Mus musculus Fis1, Mitochondrial fission 1 protein (entries 1 to 209 of 419)

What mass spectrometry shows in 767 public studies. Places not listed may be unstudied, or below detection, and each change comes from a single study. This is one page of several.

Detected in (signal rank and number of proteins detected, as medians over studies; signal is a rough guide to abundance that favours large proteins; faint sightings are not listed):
• liver-recruited macrophages	rank 240 of 4600 (1 study)
• granulosa cells	rank 220 of 3200 (1 study)
• oocytes and preimplantation embryos	rank 210 of 2600 (1 study)
• blood myeloid cells	rank 460 of 6000 (1 study)
• astrocytes	rank 500 of 6800 (2 studies, 390 to 600)
• peritoneal macrophages	rank 560 of 6800 (1 study)
• middle cerebral artery	rank 230 of 1100 (1 study)
• splenic red pulp macrophages	rank 580 of 6400 (1 study)
• olfactory bulb	rank 460 of 3600 (3 studies, 410 to 590)
• mixed forebrain culture	rank 450 of 3300 (1 study)
• GT1-7 cells	rank 490 of 3700 (1 study)
• heart infarct border zone	rank 440 of 2900 (1 study)
• cortical cultures	rank 530 of 4200 (1 study)
• peripheral nerve	rank 450 of 2900 (1 study)
• intestinal epithelial cells	rank 740 of 7300 (1 study)
• right ventricle	rank 610 of 4800 (4 studies, 530 to 1400)
• microglia	rank 690 of 6000 (9 studies, middle half 590 to 1000)
• peritoneal mast cells	rank 610 of 4700 (1 study)
• skeletal muscle fibers	rank 390 of 1800 (1 study)
• cultured microglia	rank 760 of 7000 (1 study)
• brain endothelial cells	rank 600 of 4300 (5 studies, 410 to 1400)
• MEF cells	rank 660 of 5100 (1 study)
• cortical cultures (Mus musculus with Human alphaherpesvirus 1)	rank 600 of 4100 (1 study)
• frontal cortex	rank 630 of 4200 (3 studies, 290 to 1900)
• bone marrow inflammatory monocytes	rank 790 of 6700 (1 study)
• forepaw	rank 580 of 3500 (1 study)
• γδT17 cells	rank 790 of 6100 (1 study)
• left ventricle	rank 700 of 4700 (6 studies, 480 to 1700)
• mini-oocytes	rank 820 of 6000 (1 study)
• preosteoclasts	rank 790 of 5600 (1 study)
• KP-1 cells	rank 650 of 3600 (1 study)
• germinal vesicle oocytes	rank 670 of 3800 (2 studies, 610 to 730)
• calvarial osteoblasts	rank 760 of 4800 (1 study)
• marginal zone B cells	rank 770 of 4900 (1 study)
• CD4+ T cells	rank 890 of 6600 (8 studies, middle half 790 to 1200)
• splenic marginal zone B cells	rank 770 of 4900 (1 study)
• bone marrow monocytes	rank 710 of 4100 (1 study)
• primary neurons	rank 1100 of 9200 (1 study)
• glomeruli	rank 1100 of 9700 (1 study)
• thymus	rank 1000 of 7800 (3 studies, 690 to 4900)
• quadriceps muscle	rank 640 of 3100 (3 studies, 630 to 780)
• small mesenteric artery	rank 380 of 1100 (1 study)
• pancreatic cancer organoids	rank 860 of 5100 (1 study)
• lacrimal gland	rank 460 of 1500 (1 study)
• brainstem	rank 850 of 5000 (2 studies, 280 to 1400)
• iKras PDAC cells	rank 860 of 5100 (1 study)
• cortical GFP-negative cells	rank 760 of 3900 (2 studies, 730 to 800)
• ventral tegmental area	rank 700 of 3200 (1 study)
• KPK cells	rank 750 of 3700 (1 study)
• heart	rank 730 of 3400 (35 studies, middle half 530 to 1000)
• metaphase II oocytes	rank 510 of 1600 (1 study)
• full-grown oocytes	rank 720 of 3200 (2 studies, 620 to 820)
• triceps brachii muscle	rank 570 of 2000 (1 study)
• cardiac outflow tract	rank 1000 of 6200 (1 study)
• peritoneal exudate cells	rank 880 of 4700 (1 study)
• bEnd.3 cells	rank 940 of 5300 (2 studies, 750 to 1100)
• alveolar macrophages	rank 810 of 4000 (1 study)
• stomach	rank 1100 of 7700 (3 studies, 1100 to 1900)
• soleus muscle	rank 680 of 2700 (9 studies, middle half 580 to 890)
• striatum	rank 890 of 4700 (9 studies, middle half 710 to 1100)
• bone marrow stromal cells	rank 370 of 800 (1 study)
• glomerulus	rank 850 of 4200 (5 studies, 740 to 2000)
• corpus callosum	rank 950 of 5100 (2 studies, 760 to 1100)
• MII oocytes	rank 820 of 3800 (4 studies, 420 to 2000)
• spinal cord	rank 770 of 3300 (5 studies, 360 to 1500)
• embryonic cerebral cortex	rank 1100 of 6200 (2 studies, 680 to 1500)
• spinal cord stem cell cultures	rank 980 of 4900 (1 study)
• kidney	rank 970 of 4800 (26 studies, middle half 720 to 1200)
• Hepa 1-6 cells	rank 1100 of 6100 (2 studies, 480 to 1700)
• gonadal adipose tissue	rank 1100 of 6400 (1 study)
• reprogrammed hepatocytes	rank 880 of 3800 (1 study)
• blood progenitor cells	rank 1300 of 8300 (1 study)
• lens	rank 800 of 3100 (2 studies, 620 to 990)
• C2C12 myotubes	rank 900 of 3700 (4 studies, 660 to 1700)
• preCFU-E bone marrow progenitors	rank 980 of 4400 (1 study)
• cerebellum	rank 1000 of 4800 (8 studies, middle half 650 to 1100)
• extensor digitorum longus muscle	rank 860 of 3400 (2 studies, 810 to 920)
• circle of Willis	rank 940 of 4000 (1 study)
• rectus femoris muscle	rank 770 of 2700 (1 study)
• 1-cell embryo	rank 670 of 2000 (2 studies, 520 to 820)
• leukemia stem cells	rank 1200 of 6100 (2 studies, 720 to 1600)
• hematopoietic progenitor cells	rank 1200 of 6600 (1 study)
• nucleus accumbens	rank 590 of 1500 (3 studies, 480 to 640)
• lung neutrophils	rank 970 of 4000 (2 studies, 740 to 1200)
• epididymal white adipose tissue	rank 1200 of 6200 (3 studies, 890 to 1400)
• small intestine	rank 1100 of 5200 (3 studies, 390 to 1400)
• round spermatids	rank 1200 of 6100 (2 studies, 1200 to 1300)
• brown adipose tissue	rank 1000 of 4500 (10 studies, middle half 800 to 1300)
• bone marrow	rank 1200 of 6200 (3 studies, 510 to 1800)
• large intestine	rank 1300 of 7300 (1 study)
• gastrocnemius muscle	rank 920 of 3400 (5 studies, 630 to 1100)
• 2-cell embryo	rank 680 of 1800 (2 studies, 580 to 770)
• hippocampal neurons	rank 1400 of 7300 (2 studies, 1100 to 1600)
• back skin	rank 960 of 3600 (1 study)
• spleen	rank 1300 of 6300 (12 studies, middle half 940 to 1900)
• preMegE bone marrow progenitors	rank 1000 of 4200 (1 study)
• neural stem cells	rank 960 of 3600 (4 studies, 870 to 1600)
• heart left ventricle	rank 870 of 2900 (7 studies, 430 to 2600)
• Hoxb8-derived neutrophils	rank 1000 of 3900 (1 study)
• hypothalamus	rank 1100 of 4600 (8 studies, middle half 760 to 1600)
• bone marrow neutrophils	rank 1000 of 3700 (4 studies, 560 to 1300)
• morula	rank 810 of 2400 (4 studies, 430 to 2900)
• naive CD4+ T cells	rank 790 of 2300 (2 studies, 760 to 820)
• dorsal root ganglion	rank 1500 of 7900 (3 studies, 860 to 1500)
• intestinal organoids	rank 1100 of 4600 (3 studies, 870 to 1100)
• activated B cells	rank 1500 of 7800 (2 studies)
• ventral mesencephalon	rank 640 of 1500 (1 study)
• small intestine epithelium	rank 1100 of 4200 (2 studies, 790 to 1400)
• medial forebrain bundle	rank 650 of 1500 (1 study)
• muscle	rank 1000 of 3500 (2 studies, 870 to 1100)
• Neuro-2a cells	rank 1200 of 5200 (4 studies, 540 to 2000)
• pancreas	rank 1400 of 7000 (3 studies, 1300 to 1900)
• MutuDC cells	rank 1400 of 6400 (1 study)
• suprachiasmatic nucleus	rank 660 of 1500 (1 study)
• spleen B cells	rank 1300 of 5900 (2 studies, 1200 to 1400)
• retina	rank 1200 of 4500 (12 studies, middle half 880 to 1300)
• fibroblasts	rank 1400 of 6400 (2 studies, 1100 to 1700)
• prostate	rank 960 of 3100 (2 studies, 830 to 1100)
• aortic root	rank 860 of 2400 (1 study)
• CT26 cells	rank 800 of 2100 (1 study)
• mast cells	rank 1400 of 6600 (1 study)
• oocytes	rank 930 of 2800 (6 studies, 140 to 1800)
• CD8+ T cells	rank 1400 of 6500 (12 studies, middle half 1200 to 1700)
• subcutaneous white adipose tissue	rank 1400 of 6100 (3 studies, 1200 to 1400)
• natural killer cells	rank 1200 of 4600 (2 studies, 670 to 1700)
• gonadal white adipocytes	rank 1600 of 7600 (1 study)
• T cells	rank 1300 of 5100 (4 studies, 680 to 2200)
• splenic CD4+ T cells	rank 740 of 1700 (1 study)
• pancreatic ductal adenocarcinoma xenograft (Homo sapiens with Mus musculus)	rank 960 of 2800 (1 study)
• pulmonary artery smooth muscle cells	rank 850 of 2200 (1 study)
• AML12 cells	rank 1400 of 5800 (2 studies, 1200 to 1600)
• caudate putamen	rank 700 of 1500 (1 study)
• 4-cell embryo	rank 760 of 1700 (4 studies, 550 to 2300)
• hippocampal graft (Homo sapiens with Mus musculus)	rank 1600 of 7600 (1 study)
• neural retina	rank 1400 of 6200 (2 studies, 880 to 2000)
• brain	rank 1200 of 4400 (44 studies, middle half 690 to 1800)
• skeletal muscle	rank 1100 of 3300 (13 studies, middle half 550 to 1300)
• left atrium	rank 1300 of 5300 (2 studies, 640 to 2000)
• LM3 cells	rank 1400 of 5800 (1 study)
• blood basophils	rank 1100 of 3700 (1 study)
• right atrium	rank 1400 of 5500 (2 studies, 560 to 2200)
• spermatocytes	rank 1600 of 7000 (1 study)
• cecum	rank 1200 of 4200 (1 study)
• pancreatic islets	rank 1500 of 5900 (5 studies, 1300 to 4100)
• hippocampus	rank 1300 of 4300 (41 studies, middle half 990 to 1500)
• lung	rank 1400 of 5000 (21 studies, middle half 1100 to 1800)
• spleen T cells	rank 1100 of 3300 (1 study)
• B cells	rank 1500 of 6000 (3 studies, 1200 to 1600)
• AML cells	rank 1500 of 5600 (1 study)
• Hoxb8-derived macrophages	rank 1300 of 4300 (1 study)
• liver sinusoidal endothelial cells	rank 1600 of 6500 (1 study)
• kidney cortex	rank 820 of 1700 (1 study)
• Renca cells	rank 610 of 920 (1 study)
• cortex	rank 1200 of 3400 (4 studies, 940 to 1500)
• subcutaneous adipose tissue	rank 1600 of 6200 (2 studies, 1200 to 2000)
• cornea	rank 600 of 880 (1 study)
• skin	rank 1500 of 5500 (2 studies, 1200 to 1800)
• motor cortex	rank 930 of 2100 (1 study)
• bone marrow-derived macrophages	rank 1600 of 5600 (10 studies, middle half 1200 to 2300)
• spermatogonia	rank 1600 of 5900 (2 studies, 1300 to 1900)
• J774A.1 cells	rank 1600 of 5900 (1 study)
• Pfa1 embryonic fibroblasts	rank 910 of 1900 (1 study)
• liver	rank 1500 of 4900 (79 studies, middle half 1200 to 2000)
• glomerular endothelial cells	rank 1300 of 4000 (1 study)
• thalamus	rank 1500 of 5200 (2 studies, 620 to 2400)
• cerebral cortex	rank 1400 of 4500 (15 studies, middle half 1100 to 1900)
• testis	rank 1500 of 5200 (9 studies, middle half 1300 to 1800)
• proximal colon	rank 1600 of 5900 (1 study)
• LSK hematopoietic stem and progenitor cells	rank 820 of 1500 (1 study)
• neuroblastoma tumor	rank 1900 of 8200 (2 studies, 1100 to 2800)
• primary myoblasts	rank 1500 of 5000 (2 studies, 1200 to 1800)
• distal colon	rank 1700 of 6000 (1 study)
• spinal cord macrophages	rank 2000 of 8400 (1 study)
• sublingual gland	rank 1300 of 3900 (1 study)
• prefrontal cortex	rank 1600 of 5600 (4 studies, 1200 to 1900)
• BV-2 cells	rank 1700 of 6100 (4 studies, 1200 to 3200)
• NSC-34 cells	rank 1700 of 6300 (1 study)
• 8-cell embryo	rank 950 of 1900 (4 studies, 600 to 2600)
• BMA3.1A7 cells	rank 1600 of 5500 (1 study)
• colon epithelial cells	rank 1500 of 4700 (5 studies, 1200 to 3000)
• fetal liver HSPCs	rank 1300 of 3800 (1 study)
• tendon	rank 1200 of 3000 (2 studies, 980 to 1400)
• aorta	rank 1300 of 3600 (5 studies, 830 to 2800)
• NIH-3T3 cells	rank 1500 of 4900 (5 studies, 1300 to 3000)
• Paneth cells	rank 1500 of 4600 (1 study)
• cardiomyocytes	rank 940 of 1800 (3 studies, 440 to 1200)
• jejunum	rank 1600 of 5400 (3 studies, 1300 to 2300)
• intestine	rank 1700 of 6000 (4 studies, 860 to 3200)
• liver endothelial cells	rank 1400 of 4100 (1 study)
• Paneth cells (Mus musculus with Salmonella enterica)	rank 1500 of 4600 (1 study)
• muscle-tendon junction	rank 1300 of 3400 (1 study)
• mesangial cells	rank 1300 of 3500 (1 study)
• cortico-hippocampal neurons	rank 1400 of 3800 (1 study)
• dentate gyrus granule cell layer	rank 1400 of 3700 (1 study)
• kidney abscess (Mus musculus with Staphylococcus aureus)	rank 1000 of 2100 (1 study)
• late 2-cell embryo	rank 1600 of 5200 (2 studies, 1100 to 2200)
• RAW264.7 cells (Mus musculus with Streptococcus suis)	rank 1200 of 2800 (1 study)
• hematopoietic stem cells	rank 1600 of 5100 (2 studies, 580 to 2600)
• cortical neurons	rank 1600 of 4900 (9 studies, middle half 1200 to 2100)
• tibialis anterior muscle	rank 1000 of 1900 (4 studies, 430 to 1200)
• cultured hippocampal neurons	rank 1500 of 4400 (1 study)
• forebrain	rank 1600 of 4700 (2 studies, 970 to 2200)
• NCU10K cells	rank 1400 of 3600 (1 study)
• visceral adipose tissue	rank 1800 of 6300 (2 studies, 1300 to 2400)
• synovial fluid cells	rank 1300 of 3100 (1 study)
• colon	rank 1400 of 3700 (10 studies, middle half 1200 to 1600)
• bone marrow-derived dendritic cells (Mus musculus with Murine coronavirus)	rank 1200 of 2600 (1 study)
• ileum	rank 930 of 1600 (3 studies, 740 to 1500)
• tenocytes	rank 1800 of 6200 (1 study)